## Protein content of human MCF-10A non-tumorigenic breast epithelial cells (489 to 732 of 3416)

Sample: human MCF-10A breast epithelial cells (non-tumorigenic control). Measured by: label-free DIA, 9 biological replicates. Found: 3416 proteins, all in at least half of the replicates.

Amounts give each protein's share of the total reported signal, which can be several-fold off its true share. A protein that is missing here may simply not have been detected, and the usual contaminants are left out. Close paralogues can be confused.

489. Cytochrome c oxidase subunit 2 (MT-CO2)  330 ppm
490. NAC-alpha domain-containing protein 1 (NACAD)  320 ppm
491. ATPase family AAA domain-containing protein 3A (ATAD3A)  320 ppm
492. PDZ and LIM domain protein 1 (PDLIM1)  320 ppm
493. Scaffold protein ILK (ILK)  320 ppm
494. Very long-chain specific acyl-CoA dehydrogenase, mitochondrial (ACADVL)  320 ppm
495. Dolichyl-diphosphooligosaccharide--protein glycosyltransferase subunit 2 (RPN2)  320 ppm
496. F-actin-capping protein subunit alpha-1 (CAPZA1)  320 ppm
497. Acidic leucine-rich nuclear phosphoprotein 32 family member A (ANP32A)  320 ppm
498. Dipeptidyl peptidase 1 (CTSC)  320 ppm
499. Transforming growth factor-beta-induced protein ig-h3 (TGFBI)  320 ppm
500. RNA-binding motif protein, X chromosome (RBMX)  320 ppm
501. Ras-related protein Rab-1A (RAB1A)  320 ppm
502. Ganglioside GM2 activator (GM2A)  320 ppm
503. Ras-related protein Rap-1A (RAP1A)  320 ppm
504. L-xylulose reductase (DCXR)  320 ppm
505. Calpain small subunit 1 (CAPNS1)  310 ppm
506. Catechol O-methyltransferase (COMT)  310 ppm
507. Endoplasmic reticulum resident protein 29 (ERP29)  310 ppm
508. RNA-binding protein 8A (RBM8A)  310 ppm
509. Acidic leucine-rich nuclear phosphoprotein 32 family member B (ANP32B)  310 ppm
510. Stalled ribosome sensor GCN1 (GCN1)  310 ppm
511. ADP-ribosylation factor 4 (ARF4)  310 ppm
512. Programmed cell death 6-interacting protein (PDCD6IP)  310 ppm
513. Heterogeneous nuclear ribonucleoprotein F (HNRNPF)  310 ppm
514. High mobility group protein B3 (HMGB3)  310 ppm
515. Persulfide dioxygenase ETHE1, mitochondrial (ETHE1)  310 ppm
516. MICOS complex subunit MIC60 (IMMT)  310 ppm
517. Proteasome subunit alpha type-1 (PSMA1)  310 ppm
518. dCTP pyrophosphatase 1 (DCTPP1)  310 ppm
519. Spectrin alpha chain, non-erythrocytic 1 (SPTAN1)  310 ppm
520. Small nuclear ribonucleoprotein-associated proteins B and B' (SNRPB)  310 ppm
521. Ribosomal L1 domain-containing protein 1 (RSL1D1)  310 ppm
522. RuvB-like 1 (RUVBL1)  300 ppm
523. Histone H1.2 (H1-2)  300 ppm
524. Transmembrane emp24 domain-containing protein 10 (TMED10)  300 ppm
525. DNA topoisomerase 1 (TOP1)  300 ppm
526. 3-ketoacyl-CoA thiolase, mitochondrial (ACAA2)  300 ppm
527. Ras-related protein Rab-7a (RAB7A)  300 ppm
528. Ribonuclease inhibitor (RNH1)  300 ppm
529. Polyadenylate-binding protein 4 (PABPC4)  300 ppm
530. Aspartyl/asparaginyl beta-hydroxylase (ASPH)  300 ppm
531. F-actin-capping protein subunit beta (CAPZB)  300 ppm
532. Signal-induced proliferation-associated protein 1 (SIPA1)  300 ppm
533. Translocon-associated protein subunit delta (SSR4)  300 ppm
534. CD44 antigen (CD44)  300 ppm
535. Eukaryotic translation initiation factor 2 subunit 2 (EIF2S2)  300 ppm
536. NADH dehydrogenase [ubiquinone] iron-sulfur protein 3, mitochondrial (NDUFS3)  300 ppm
537. Integrin alpha-6 (ITGA6)  300 ppm
538. Eukaryotic translation initiation factor 2 subunit 3 (EIF2S3)  300 ppm
539. Nuclear autoantigen Sp-100 (SP100)  300 ppm
540. Delta(3,5)-Delta(2,4)-dienoyl-CoA isomerase, mitochondrial (ECH1)  300 ppm
541. Small ribosomal subunit protein uS12 (RPS23)  300 ppm
542. Calumenin (CALU)  300 ppm
543. Inorganic pyrophosphatase (PPA1)  290 ppm
544. Surfeit locus protein 4 (SURF4)  290 ppm
545. GDP-L-fucose synthase (GFUS)  290 ppm
546. Proteasome subunit beta type-6 (PSMB6)  290 ppm
547. Arginine--tRNA ligase, cytoplasmic (RARS1)  290 ppm
548. Translationally-controlled tumor protein (TPT1)  290 ppm
549. Nucleolar protein 58 (NOP58)  290 ppm
550. Metalloreductase STEAP3 (STEAP3)  290 ppm
551. Probable ATP-dependent RNA helicase DDX46 (DDX46)  290 ppm
552. Galectin-3 (LGALS3)  290 ppm
553. Protein S100-A13 (S100A13)  290 ppm
554. Ras-related protein Rab-11B (RAB11B)  280 ppm
555. Serine/threonine-protein phosphatase PP1-alpha catalytic subunit (PPP1CA)  280 ppm
556. WD repeat-containing protein 1 (WDR1)  280 ppm
557. Aldo-keto reductase family 1 member B1 (AKR1B1)  280 ppm
558. Leucine-rich repeat-containing protein 59 (LRRC59)  280 ppm
559. Bifunctional phosphoribosylaminoimidazole carboxylase/phosphoribosylaminoimidazole succinocarboxamide synthetase (PAICS)  280 ppm
560. Lupus La protein (SSB)  280 ppm
561. Small nuclear ribonucleoprotein Sm D3 (SNRPD3)  280 ppm
562. ATP synthase F(0) complex subunit f, mitochondrial (ATP5MF)  280 ppm
563. Cysteine and glycine-rich protein 1 (CSRP1)  280 ppm
564. Proteasome subunit beta type-1 (PSMB1)  280 ppm
565. Desmoglein-3 (DSG3)  280 ppm
566. Ubiquitin-conjugating enzyme E2 D3 (UBE2D3)  280 ppm
567. Argininosuccinate synthase (ASS1)  280 ppm
568. Delta-1-pyrroline-5-carboxylate synthase (ALDH18A1)  280 ppm
569. RNA-binding protein 39 (RBM39)  270 ppm
570. Protein ERGIC-53 (LMAN1)  270 ppm
571. Splicing factor U2AF 65 kDa subunit (U2AF2)  270 ppm
572. Sarcoplasmic/endoplasmic reticulum calcium ATPase 2 (ATP2A2)  270 ppm
573. SPRY domain-containing protein 4 (SPRYD4)  270 ppm
574. Heterogeneous nuclear ribonucleoprotein D-like (HNRNPDL)  270 ppm
575. Vesicle-associated membrane protein-associated protein A (VAPA)  270 ppm
576. Ras-related protein Rab-14 (RAB14)  270 ppm
577. NADH dehydrogenase [ubiquinone] 1 alpha subcomplex subunit 5 (NDUFA5)  270 ppm
578. Heterochromatin protein 1-binding protein 3 (HP1BP3)  270 ppm
579. NADH-cytochrome b5 reductase 3 (CYB5R3)  270 ppm
580. Actin-related protein 2/3 complex subunit 4 (ARPC4)  270 ppm
581. Carbonyl reductase [NADPH] 1 (CBR1)  270 ppm
582. Ubiquitin-conjugating enzyme E2 variant 1 (UBE2V1)  270 ppm
583. Protein LYRIC (MTDH)  270 ppm
584. Chloride intracellular channel protein 4 (CLIC4)  270 ppm
585. Dolichol-phosphate mannosyltransferase subunit 3 (DPM3)  270 ppm
586. Eukaryotic translation initiation factor 2 subunit 1 (EIF2S1)  260 ppm
587. Staphylococcal nuclease domain-containing protein 1 (SND1)  260 ppm
588. Golgi apparatus protein 1 (GLG1)  260 ppm
589. Microtubule-associated protein RP/EB family member 1 (MAPRE1)  260 ppm
590. Peptidyl-prolyl cis-trans isomerase FKBP4 (FKBP4)  260 ppm
591. Proteasome subunit alpha type-5 (PSMA5)  260 ppm
592. Small ribosomal subunit protein eS24 (RPS24)  260 ppm
593. Acyl-CoA-binding protein (DBI)  260 ppm
594. Transportin-1 (TNPO1)  260 ppm
595. Dihydrolipoyllysine-residue acetyltransferase component of pyruvate dehydrogenase complex, mitochondrial (DLAT)  260 ppm
596. SAP domain-containing ribonucleoprotein (SARNP)  260 ppm
597. Spectrin beta chain, non-erythrocytic 1 (SPTBN1)  260 ppm
598. Nuclear protein localization protein 4 homolog (NPLOC4)  260 ppm
599. Transmembrane protein 43 (TMEM43)  260 ppm
600. Multifunctional protein CAD (CAD)  260 ppm
601. Adenosine kinase (ADK)  260 ppm
602. Apoptosis inhibitor 5 (API5)  260 ppm
603. Annexin A3 (ANXA3)  260 ppm
604. Small nuclear ribonucleoprotein Sm D1 (SNRPD1)  260 ppm
605. Inositol monophosphatase 1 (IMPA1)  260 ppm
606. Very-long-chain 3-oxoacyl-CoA reductase (HSD17B12)  260 ppm
607. Serine/arginine-rich splicing factor 7 (SRSF7)  260 ppm
608. Bifunctional purine biosynthesis protein ATIC (ATIC)  260 ppm
609. Proteasome subunit alpha type-7 (PSMA7)  250 ppm
610. 2-oxoglutarate dehydrogenase complex component E1 (OGDH)  250 ppm
611. Cytochrome b-c1 complex subunit 6, mitochondrial (UQCRH)  250 ppm
612. 26S proteasome non-ATPase regulatory subunit 8 (PSMD8)  250 ppm
613. Aldo-keto reductase family 1 member C3 (AKR1C3)  250 ppm
614. GTP:AMP phosphotransferase AK3, mitochondrial (AK3)  250 ppm
615. Signal recognition particle 9 kDa protein (SRP9)  250 ppm
616. Extended synaptotagmin-1 (ESYT1)  250 ppm
617. Heat shock protein 105 kDa (HSPH1)  250 ppm
618. U1 small nuclear ribonucleoprotein C (SNRPC)  250 ppm
619. Voltage-gated monoatomic cation channel TMEM109 (TMEM109)  250 ppm
620. Fructose-bisphosphate aldolase C (ALDOC)  250 ppm
621. Cytochrome c (CYCS)  250 ppm
622. 3-hydroxyacyl-CoA dehydrogenase type-2 (HSD17B10)  250 ppm
623. Phosphomannomutase 2 (PMM2)  250 ppm
624. Ras-related protein Rab-5A (RAB5A)  250 ppm
625. NHP2-like protein 1 (SNU13)  250 ppm
626. Fatty acid CoA ligase Acsl3 (ACSL3)  250 ppm
627. Gem-associated protein 5 (GEMIN5)  250 ppm
628. Procollagen-lysine,2-oxoglutarate 5-dioxygenase 2 (PLOD2)  250 ppm
629. NAD(P)H-hydrate epimerase (NAXE)  250 ppm
630. Vacuolar protein sorting-associated protein 4B (VPS4B)  250 ppm
631. Arginine/serine-rich coiled-coil protein 2 (RSRC2)  250 ppm
632. Protein S100-A4 (S100A4)  250 ppm
633. Carbonic anhydrase 2 (CA2)  250 ppm
634. Caveolae-associated protein 1 (CAVIN1)  250 ppm
635. Aspartate aminotransferase, cytoplasmic (GOT1)  240 ppm
636. Stomatin-like protein 2, mitochondrial (STOML2)  240 ppm
637. Cytochrome b-c1 complex subunit 8 (UQCRQ)  240 ppm
638. Mitochondrial import receptor subunit TOM40 homolog (TOMM40)  240 ppm
639. Tubulin-specific chaperone A (TBCA)  240 ppm
640. CD63 antigen (CD63)  240 ppm
641. DnaJ homolog subfamily B member 11 (DNAJB11)  240 ppm
642. DNA repair nuclease/redox regulator APEX1 (APEX1)  240 ppm
643. Small nuclear ribonucleoprotein F (SNRPF)  240 ppm
644. Signal recognition particle 14 kDa protein (SRP14)  240 ppm
645. RNA-binding protein 14 (RBM14)  240 ppm
646. ATP-dependent RNA helicase DDX3X (DDX3X)  240 ppm
647. Plakophilin-2 (PKP2)  240 ppm
648. Cytochrome c1, heme protein, mitochondrial (CYC1)  240 ppm
649. Nuclear transport factor 2 (NUTF2)  240 ppm
650. Calcyclin-binding protein (CACYBP)  240 ppm
651. ERO1-like protein alpha (ERO1A)  240 ppm
652. ATP synthase F(0) complex subunit k, mitochondrial (ATP5MK)  240 ppm
653. Cytochrome c oxidase subunit 6C (COX6C)  240 ppm
654. Proliferating cell nuclear antigen (PCNA)  240 ppm
655. RNA-binding protein EWS (EWSR1)  240 ppm
656. Valine--tRNA ligase (VARS1)  230 ppm
657. Alpha-aminoadipic semialdehyde dehydrogenase (ALDH7A1)  230 ppm
658. Ornithine aminotransferase, mitochondrial (OAT)  230 ppm
659. Monocarboxylate transporter 4 (SLC16A3)  230 ppm
660. Coatomer subunit alpha (COPA)  230 ppm
661. Eukaryotic translation initiation factor 4H (EIF4H)  230 ppm
662. Leukotriene A-4 hydrolase (LTA4H)  230 ppm
663. Tyrosine--tRNA ligase, cytoplasmic (YARS1)  230 ppm
664. Translational activator of cytochrome c oxidase 1 (TACO1)  230 ppm
665. Epidermal growth factor receptor kinase substrate 8-like protein 2 (EPS8L2)  230 ppm
666. Reticulocalbin-1 (RCN1)  230 ppm
667. Apoptosis-inducing factor 1, mitochondrial (AIFM1)  230 ppm
668. NADH dehydrogenase [ubiquinone] 1 alpha subcomplex subunit 9, mitochondrial (NDUFA9)  230 ppm
669. Laminin subunit gamma-2 (LAMC2)  230 ppm
670. Aladin (AAAS)  230 ppm
671. Diphosphomevalonate decarboxylase (MVD)  230 ppm
672. Guanine nucleotide-binding protein subunit alpha-13 (GNA13)  230 ppm
673. Vesicular integral-membrane protein VIP36 (LMAN2)  230 ppm
674. Aminopeptidase B (RNPEP)  230 ppm
675. Protein TFG (TFG)  230 ppm
676. NADH-cytochrome b5 reductase 1 (CYB5R1)  230 ppm
677. Bis(5'-nucleosyl)-tetraphosphatase [asymmetrical] (NUDT2)  220 ppm
678. PHD finger-like domain-containing protein 5A (PHF5A)  220 ppm
679. Nucleolar RNA helicase 2 (DDX21)  220 ppm
680. Fatty acid-binding protein 5 (FABP5)  220 ppm
681. C-1-tetrahydrofolate synthase, cytoplasmic (MTHFD1)  220 ppm
682. Peroxiredoxin-like 2A (PRXL2A)  220 ppm
683. Proteasome subunit beta type-7 (PSMB7)  220 ppm
684. RuvB-like 2 (RUVBL2)  220 ppm
685. Serine--tRNA ligase, cytoplasmic (SARS1)  220 ppm
686. Sorting nexin-5 (SNX5)  220 ppm
687. Actin-related protein 2/3 complex subunit 2 (ARPC2)  220 ppm
688. Proteasome activator complex subunit 3 (PSME3)  220 ppm
689. NADH dehydrogenase [ubiquinone] 1 beta subcomplex subunit 7 (NDUFB7)  220 ppm
690. Threonine--tRNA ligase 1, cytoplasmic (TARS1)  220 ppm
691. Small COPII coat GTPase SAR1A (SAR1A)  220 ppm
692. Adipocyte plasma membrane-associated protein (APMAP)  220 ppm
693. Short/branched chain specific acyl-CoA dehydrogenase, mitochondrial (ACADSB)  220 ppm
694. Pinin (PNN)  220 ppm
695. Thioredoxin domain-containing protein 17 (TXNDC17)  220 ppm
696. Membrane-associated progesterone receptor component 1 (PGRMC1)  220 ppm
697. Asparagine--tRNA ligase, cytoplasmic (NARS1)  220 ppm
698. Myb-binding protein 1A (MYBBP1A)  220 ppm
699. Delta(14)-sterol reductase LBR (LBR)  220 ppm
700. NADH dehydrogenase [ubiquinone] 1 beta subcomplex subunit 11, mitochondrial (NDUFB11)  220 ppm
701. Interleukin enhancer-binding factor 2 (ILF2)  220 ppm
702. Peptidyl-prolyl cis-trans isomerase F, mitochondrial (PPIF)  210 ppm
703. RNA-splicing ligase RtcB homolog (RTCB)  210 ppm
704. UV excision repair protein RAD23 homolog B (RAD23B)  210 ppm
705. Delta(24)-sterol reductase (DHCR24)  210 ppm
706. Parafibromin (CDC73)  210 ppm
707. 2-oxoisovalerate dehydrogenase subunit alpha, mitochondrial (BCKDHA)  210 ppm
708. Probable cysteine--tRNA ligase, mitochondrial (CARS2)  210 ppm
709. SEC23-interacting protein (SEC23IP)  210 ppm
710. Signal peptide peptidase (HM13)  210 ppm
711. SUMO-activating enzyme subunit 2 (UBA2)  210 ppm
712. FACT complex subunit SSRP1 (SSRP1)  210 ppm
713. HLA class I histocompatibility antigen, C alpha chain (HLA-C)  210 ppm
714. Isoleucine--tRNA ligase, cytoplasmic (IARS1)  210 ppm
715. Perilipin-3 (PLIN3)  210 ppm
716. Mitochondrial import receptor subunit TOM20 homolog (TOMM20)  210 ppm
717. Mitochondrial import inner membrane translocase subunit Tim10 (TIMM10)  210 ppm
718. 26S proteasome non-ATPase regulatory subunit 13 (PSMD13)  210 ppm
719. Ribosomal protein eL22-like (RPL22L1)  210 ppm
720. Coatomer subunit beta' (COPB2)  210 ppm
721. Protein transport protein Sec61 subunit beta (SEC61B)  210 ppm
722. Mitogen-activated protein kinase 1 (MAPK1)  210 ppm
723. NAD(P)H dehydrogenase [quinone] 1 (NQO1)  210 ppm
724. Annexin A4 (ANXA4)  210 ppm
725. Large ribosomal subunit protein bL12m (MRPL12)  210 ppm
726. Tetratricopeptide repeat protein 1 (TTC1)  210 ppm
727. Aminoacyl tRNA synthase complex-interacting multifunctional protein 1 (AIMP1)  210 ppm
728. Protein canopy homolog 2 (CNPY2)  210 ppm
729. Talin-1 (TLN1)  200 ppm
730. Sodium/potassium-transporting ATPase subunit beta-3 (ATP1B3)  200 ppm
731. Src substrate cortactin (CTTN)  200 ppm
732. General transcription factor II-I (GTF2I)  200 ppm